== ZDHHC13 Palmitoyltransferase ZDHHC13, Homo sapiens [Q8IUH4] (entries 1 to 169 of 338) ==

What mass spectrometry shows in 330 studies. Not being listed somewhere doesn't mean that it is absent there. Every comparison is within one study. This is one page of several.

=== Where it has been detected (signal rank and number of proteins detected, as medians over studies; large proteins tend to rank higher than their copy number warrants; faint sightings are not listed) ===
- kidney endothelial cells — no. 1600 of 8500 (1 study)
- brain endothelial cells — no. 1800 of 8500 (1 study)
- NCI-H660 cells — no. 1900 of 9500 (1 study)
- COR-L24 cells — no. 2000 of 8500 (1 study)
- lung endothelial cells — no. 2000 of 8500 (1 study)
- SU.86.86 cells — no. 2000 of 7900 (1 study)
- cardiac endothelial cells — no. 2200 of 8400 (1 study)
- IMR-90 cells — no. 2200 of 7500 (1 study)
- OVCAR-3 cells — no. 2400 of 8700 (2 studies, 1400 to 3400)
- NIH:OVCAR-3 cells — no. 2000 of 4900 (1 study)
- LS1034 cells — no. 2500 of 7900 (1 study)
- aortic endothelial cells — no. 2300 of 6100 (2 studies, 2200 to 2300)
- RT-112 cells — no. 1500 of 2600 (1 study)
- urothelial cells — no. 2600 of 7500 (1 study)
- HUVEC — no. 2600 of 7500 (4 studies, 870 to 3600)
- brain microvascular endothelial cells — no. 2200 of 5300 (3 studies, 1200 to 2800)
- D283 Med cells — no. 2900 of 9600 (1 study)
- urothelial cells (Homo sapiens with BK polyomavirus) — no. 2600 of 7500 (1 study)
- iPSC-derived cardiomyocytes — no. 3300 of 11000 (1 study)
- NCI-H292 cells — no. 2400 of 6000 (1 study)
- EA.hy926 cells — no. 2800 of 7900 (2 studies, 2000 to 3700)
- PEO1 cells — no. 2600 of 6300 (1 study)
- HT-29 cells — no. 3000 of 8300 (4 studies, 1300 to 4400)
- N/TERT-1 keratinocytes — no. 2700 of 6900 (1 study)
- keratinocytes — no. 2200 of 4300 (1 study)
- low-grade serous ovarian cancer cells — no. 2000 of 3400 (1 study)
- iPSC-derived astrocytes — no. 2600 of 6000 (2 studies, 2200 to 3000)
- cholangiocytes — no. 3000 of 7500 (1 study)
- HEK293A cells — no. 2300 of 4400 (1 study)
- KYSE-270 cells — no. 3100 of 8300 (1 study)
- lung microvascular endothelial cells — no. 2300 of 4600 (1 study)
- dermal lymphatic endothelial cells — no. 2400 of 4600 (1 study)
- prostate cancer cells — no. 3400 of 9600 (1 study)
- umbilical vein endothelial cells — no. 2700 of 5900 (3 studies, 2100 to 3600)
- liver endothelial cells — no. 3200 of 8400 (1 study)
- KM12 cells — no. 2700 of 5500 (2 studies, 2500 to 2800)
- dermal microvascular endothelial cells — no. 2900 of 6500 (1 study)
- CD8+ CAR-T cells — no. 2900 of 6400 (1 study)
- HaCaT cells — no. 3400 of 8400 (3 studies, 2100 to 4600)
- testis — no. 2800 of 5700 (1 study)
- renal proximal tubular epithelial cells (Homo sapiens with BK polyomavirus) — no. 3200 of 7500 (1 study)
- H441 cells — no. 3300 of 7700 (2 studies, 2800 to 3700)
- nasal mucosa — no. 2300 of 4000 (1 study)
- KM12C cells — no. 3100 of 6800 (1 study)
- craniopharyngioma — no. 2200 of 3600 (1 study)
- germinal vesicle oocytes — no. 2900 of 6000 (1 study)
- bile duct — no. 2600 of 4600 (1 study)
- enteroids — no. 3000 of 6300 (1 study)
- renal proximal tubular epithelial cells — no. 3300 of 7500 (1 study)
- MDA-MB-415 cells — no. 2400 of 4000 (1 study)
- blood outgrowth endothelial cells — no. 3500 of 8300 (1 study)
- bladder cancer cell lines — no. 2700 of 4900 (1 study)
- iPSC-derived endothelial cells — no. 3200 of 6700 (1 study)
- proximal tubular epithelial cells — no. 3100 of 6400 (1 study)
- OE33 cells — no. 2900 of 5500 (1 study)
- neural stem cells — no. 3600 of 8400 (2 studies, 2700 to 4500)
- endothelial colony forming cells — no. 3600 of 8300 (1 study)
- induced hepatocytes — no. 3000 of 5900 (1 study)
- A549 cells (Homo sapiens with Simian adenovirus Y25 with Severe acute respiratory syndrome coronavirus 2) — no. 3200 of 6400 (1 study)
- embryonic stem cells — no. 3400 of 7200 (5 studies, 3200 to 4300)
- Panc 10.05 cells — no. 3000 of 5500 (1 study)
- TT cells — no. 3600 of 8100 (1 study)
- fibroblasts — no. 3400 of 7200 (2 studies, 2400 to 4500)
- MCF7 and T47D cells — no. 3500 of 7400 (1 study)
- HaCaT cells (Homo sapiens with Human alphaherpesvirus 1) — no. 3300 of 6600 (1 study)
- Merkel cell carcinoma xenograft tumor (Homo sapiens with Mus musculus) — no. 4200 of 11000 (1 study)
- OVSAHO cells — no. 2900 of 5000 (1 study)
- CD4+ T cells — no. 3600 of 7700 (2 studies, 2500 to 4800)
- LS180 cells — no. 4300 of 11000 (1 study)
- placenta barrier model — no. 3500 of 7000 (1 study)
- jejunal enteroids — no. 3500 of 6700 (1 study)
- HFFF-TERT fibroblasts (Homo sapiens with Human betaherpesvirus 5) — no. 3300 of 6200 (1 study)
- CaOV3 cells — no. 3000 of 5000 (1 study)
- induced pluripotent stem cells — no. 3800 of 7800 (9 studies, middle half 3200 to 4400)
- OV231 cells — no. 3600 of 7200 (1 study)
- RKO cells — no. 3700 of 7300 (3 studies, 3600 to 4900)
- A-498 cells — no. 3700 of 7400 (1 study)
- A549-hACE2 cells (Homo sapiens with Severe acute respiratory syndrome coronavirus 2) — no. 3500 of 6700 (1 study)
- A549-hACE2 cells — no. 3600 of 6700 (1 study)
- A549 cells (Homo sapiens with Influenza A virus) — no. 4100 of 8800 (2 studies)
- HCC1937 cells — no. 2800 of 4100 (1 study)
- esophagus — no. 3400 of 5900 (2 studies)
- coronary artery endothelial cells — no. 3000 of 4800 (1 study)
- LNCaP cells — no. 3500 of 6300 (4 studies, 1800 to 3600)
- organotypic epidermis — no. 3600 of 6700 (1 study)
- LNCaP AI cells — no. 3600 of 6700 (1 study)
- A549 cells — no. 3800 of 7300 (17 studies, middle half 3500 to 4400)
- granulosa cells — no. 3400 of 5700 (1 study)
- endothelial cells — no. 2900 of 4300 (1 study)
- gastric cancer cell lines — no. 3900 of 7500 (1 study)
- SW1463 cells — no. 4200 of 8600 (1 study)
- induced neurons — no. 3900 of 7600 (3 studies, 3100 to 6200)
- MFM223 and MDA-MB-231 cells — no. 3700 of 6900 (1 study)
- transplanted colon organoids — no. 3100 of 4700 (1 study)
- MOLT-4 cells — no. 3500 of 6100 (1 study)
- HMC3 cells — no. 4100 of 8100 (2 studies, 3900 to 4200)
- fibroblasts (Homo sapiens with Human betaherpesvirus 5) — no. 3800 of 6900 (1 study)
- glioblastoma cells — no. 4200 of 8700 (2 studies, 3500 to 5000)
- SK-BR-3 cells — no. 3400 of 5600 (1 study)
- H4 cells — no. 3300 of 5100 (1 study)
- T-ALL cells — no. 3900 of 7500 (1 study)
- OPM-2 cells — no. 4100 of 8100 (1 study)
- HFFF-TERT fibroblasts (Homo sapiens with Vaccinia virus) — no. 3800 of 6900 (2 studies, 3000 to 4600)
- colorectal cancer organoids — no. 3600 of 6200 (1 study)
- embryoid bodies — no. 3200 of 4700 (1 study)
- hTERT RPE-1 cells — no. 4100 of 7800 (2 studies, 3800 to 4400)
- MCF7 cells — no. 4000 of 7500 (8 studies, middle half 3600 to 4600)
- liver sinusoidal endothelial cells — no. 3900 of 6800 (1 study)
- skin organoid epidermis — no. 3900 of 7100 (1 study)
- PC-3 cells — no. 4100 of 7500 (4 studies, 3900 to 5100)
- colorectal tumor — no. 4200 of 8000 (2 studies, 3900 to 4600)
- HFFF-TERT fibroblasts (Homo sapiens with human cytomegalovirus) — no. 3600 of 5800 (1 study)
- CD4+ CAR-T cells — no. 3400 of 5100 (1 study)
- SK-OV-3 cells — no. 3300 of 4900 (1 study)
- foreskin fibroblasts — no. 4500 of 9000 (1 study)
- HT-1080 cells — no. 4400 of 8500 (2 studies, 3300 to 5400)
- Flp-In T-REx 293 cells — no. 4300 of 8300 (1 study)
- head and neck squamous cell carcinoma tumor — no. 4600 of 9200 (1 study)
- mesangial cells — no. 3900 of 6800 (1 study)
- U-87 MG cells — no. 4200 of 7900 (2 studies, 3400 to 5100)
- colon goblet cells — no. 3900 of 6800 (1 study)
- kidney — no. 3800 of 6400 (1 study)
- astrocytes (Homo sapiens with Severe acute respiratory syndrome coronavirus 2) — no. 3600 of 5600 (1 study)
- Calu-3 cells — no. 4100 of 7400 (2 studies, 4000 to 4300)
- QBI-293 cells — no. 4000 of 7000 (1 study)
- MCF10A cells — no. 4100 of 7400 (3 studies, 3800 to 4900)
- intestinal epithelial cell monolayers — no. 3600 of 5500 (1 study)
- astrocytes — no. 3600 of 5600 (1 study)
- astrocytes (Homo sapiens with Human immunodeficiency virus 1 with Severe acute respiratory syndrome coronavirus 2) — no. 3600 of 5600 (1 study)
- SNU-C5 cells (Homo sapiens with Escherichia coli) — no. 4700 of 9100 (1 study)
- Jurkat cells — no. 4300 of 7700 (5 studies, 4000 to 4600)
- Flp-In 293 cells — no. 4300 of 7700 (1 study)
- 2-cell embryo — no. 3800 of 6100 (1 study)
- HCT116 cells — no. 4100 of 7000 (14 studies, middle half 3600 to 4600)
- ovarian tumor — no. 4600 of 8900 (1 study)
- SW480 cells — no. 4200 of 7400 (6 studies, 2900 to 5200)
- telencephalic organoids — no. 3800 of 5900 (1 study)
- MelJuSo cells — no. 4100 of 6700 (1 study)
- Huh7 cells — no. 4300 of 7400 (5 studies, 3400 to 6500)
- Ewing sarcoma cells — no. 4300 of 7300 (1 study)
- jejunal enterocytes — no. 3900 of 6200 (1 study)
- U937 cells — no. 4300 of 7300 (1 study)
- T47D cells — no. 3800 of 5600 (1 study)
- MDA-MB-468 cells — no. 4100 of 6700 (3 studies, 3500 to 4300)
- prostate cancer organoids — no. 4200 of 7100 (1 study)
- bronchial epithelial cells (Homo sapiens with Severe acute respiratory syndrome coronavirus 2) — no. 3700 of 5400 (1 study)
- SUM159PT cells — no. 3900 of 6000 (2 studies, 3900 to 4000)
- HFFF-TERT fibroblasts — no. 4200 of 6900 (2 studies, 3500 to 4900)
- SH-SY5Y cells — no. 4700 of 8700 (7 studies, 4200 to 6000)
- MDA-MB-231 cells — no. 4500 of 8000 (6 studies, 1900 to 5800)
- HFFF2 cells (Homo sapiens with Human betaherpesvirus 5) — no. 4200 of 6800 (1 study)
- SNU-C5 cells — no. 4500 of 8000 (1 study)
- NCI-H929 cells — no. 4700 of 8500 (1 study)
- liver metastasis — no. 4300 of 7000 (1 study)
- LM2 cells — no. 4400 of 7400 (1 study)
- SW620 cells — no. 4200 of 6800 (3 studies, 4000 to 4800)
- MM.1S cells — no. 4300 of 7000 (3 studies, 4200 to 4300)
- HCCLM3 cells — no. 4000 of 5800 (1 study)
- Calu-3 cells (Homo sapiens with Severe acute respiratory syndrome coronavirus 2) — no. 4500 of 7500 (2 studies)
- Caco-2 cells — no. 4400 of 7400 (1 study)
- cerebral organoids — no. 4400 of 7300 (2 studies, 4400 to 4500)
- KM12SM cells — no. 4200 of 6700 (1 study)
- lymphoma cell lines — no. 5000 of 9100 (1 study)
- HEK293T cells — no. 4700 of 8100 (9 studies, middle half 4500 to 5000)
- HAP1 cells — no. 4400 of 7200 (5 studies, 3400 to 4900)
- glioma stem cells — no. 4800 of 8500 (2 studies, 4400 to 5200)
- DU145 cells — no. 4100 of 6200 (2 studies, 4100 to 4200)
- lentoid bodies — no. 4900 of 8700 (1 study)
- AsPC-1 cells — no. 4300 of 6700 (1 study)